Multiprotein-bridging factor 1 (mbf-1) in Neurospora crassa

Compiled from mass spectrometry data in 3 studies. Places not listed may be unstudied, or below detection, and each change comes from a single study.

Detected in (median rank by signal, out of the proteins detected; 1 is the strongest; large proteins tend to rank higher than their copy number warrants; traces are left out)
* cultured cells [#490 of 3200 (2 studies, 310 to 680)]
* conidia [#790 of 3600 (1 study)]
* mycelium [#830 of 3600 (1 study)]